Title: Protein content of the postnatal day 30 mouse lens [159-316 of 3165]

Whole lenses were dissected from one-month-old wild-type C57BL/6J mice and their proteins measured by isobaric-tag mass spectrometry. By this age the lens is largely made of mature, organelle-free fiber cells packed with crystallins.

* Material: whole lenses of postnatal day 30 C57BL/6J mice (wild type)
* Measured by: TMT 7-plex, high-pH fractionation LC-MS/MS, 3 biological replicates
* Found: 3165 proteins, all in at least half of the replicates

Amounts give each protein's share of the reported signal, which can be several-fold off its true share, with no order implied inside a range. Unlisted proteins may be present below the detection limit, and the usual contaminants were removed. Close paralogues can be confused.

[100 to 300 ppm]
gene	accession
Actn4/Actn1	P57780
Adh5	P28474
Afp	P02772
Aldh7a1	Q9DBF1
Anxa2	P07356
Atp5f1a	Q03265
Atp5f1b	P56480
Cand1	Q6ZQ38
Canx	P35564
Cap1/Cap2	P40124
Caprin2	Q05A80
Cfl1	P18760
Ckap5	A2AGT5
Cyrib	Q921M7
Ddb1	Q3U1J4
Dynll2	Q9D0M5
Eif2s1	Q6ZWX6
Eif2s3x/Eif2s3y	Q9Z0N1
Eif3c	Q8R1B4
Eif3l	Q8QZY1
Eif5a	P63242
Epb41l2	O70318
Eprs1	Q8CGC7
Fkbp3	Q62446
Flna	Q8BTM8
Fn3krp	Q8K274
Gdi1/Gdi2	P50396
Hbb-y	P02104
Hint1	P70349
Hnrnpk	P61979
Hspe1	Q64433
Idh1/Idh2	O88844
Idh2	P54071
Mif	P34884
Naca	P70670
Nme1	P15532
Npepps	Q11011
Nsfl1c	Q9CZ44
P4hb	P09103
Pa2g4/Cetn3	P50580
Pakap	O54931
Pcbp2/Pcbp4/Pcbp1/…	Q61990
Pgm1	Q9D0F9
Ppp2r1a	Q76MZ3
Prdx5	P99029
Psat1	Q99K85
Psmb5	O55234
Psmd2	Q8VDM4
Rab1a/Rab1b	P62821
Rac1	P63001
Rnh1	Q91VI7
Rpl10a	P53026
Rpl13a	P19253
Rpl15	Q9CZM2
Rpl21	O09167
Rpl23a	P62751
Rpl26	P61255
Rpl28	P41105
Rpl35a	O55142
Rpl7a	P12970
Rps10	P63325
Rps13	P62301
Rps19	Q9CZX8
Rps4x	P62702
Rps6	P62754
Rps9	Q6ZWN5
Rpsa	P14206
S100a4	P07091
Serbp1	Q9CY58
Tbcb	Q9D1E6
Tdrd7	Q8K1H1
Tubal3/Tuba1a/Tuba4a	Q3UX10
Tubb4a/Tubb3/Tubb5/…	Q9D6F9
Tubb5	P99024
Vwa5a	Q99KC8
Ywhaq	P68254

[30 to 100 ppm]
gene	accession
Aco2	Q99KI0
Actc1	P68033
Ahcy	P50247
Akr1b1	P45376
Anp32b/Anp32a	Q9EST5
Ap1b1/Ap2b1	O35643
Arhgdia	Q99PT1
Atp1a1	Q8VDN2
Bpnt1	Q9Z0S1
Bzw1	Q9CQC6
Cap2	Q9CYT6
Ctnna1	P26231
Ctnnb1	Q02248
Dars1	Q922B2
Eif3b	Q8JZQ9
Elob	P62869
Fkbp4	P30416
Flnb/Flna/Flnc	Q80X90
Gfap/Krt79/Krt76/…	P03995
H2ac20/H2ac21/H2ac8/…	Q64523
H4c1	P62806
Hnrnpm	Q9D0E1
Hnrnpu	Q8VEK3
Hspa9	P38647
Ide	Q9JHR7
Kif1a/Kif1b/Kif1c	P33173
Kif5b	Q61768
Lars1	Q8BMJ2
Lim2	P56563
Map4	P27546
Mdh2	P08249
Mgarp	Q8VI64
Naa15	Q80UM3
Ndrg1	Q62433
Npm1	Q61937
Nudc/Camk2g/Camk2d/…	O35685
Pdcd6ip	Q9WU78
Pea15	Q62048
Pfkl	P12382
Ppa1	Q9D819
Prep	Q9QUR6
Psma1	Q9R1P4
Psma4	Q9R1P0
Psma7	Q9Z2U0
Psmc1	P62192
Psmc2	P46471
Psmc3	O88685
Psmc5/Psmc1/Psmc4	P62196
Psmd1	Q3TXS7
Psmd3	P14685
Rab10/Rab1a/Rab3a/…	P61027
Rab11b	P46638
Rars1	Q9D0I9
Rcn1	Q05186
Rpl10	Q6ZWV3
Rpl17/Tln2	Q9CPR4
Rpl18	P35980
Rpl18a	P62717
Rpl27	P61358
Rpl29	P47915
Rpl34	Q9D1R9
Rpl37	Q9D823
Rplp2	P99027
Rps16	P14131
Rps18	P62270
Rps24	P62849
Rps25	P62852
Rps7	P62082
Rps8	P62242
Sars1	P26638
Serpinh1	P19324
Slc3a2	P10852
St13	Q99L47
Taldo1	Q93092
Tbca	P48428
Tf	Q921I1
Tjp1	P39447
Tln1	P26039
Tpm2/Tpm3/Tpm1	P58774
Tppp3	Q9CRB6
Usp9x	P70398
Yars1	Q91WQ3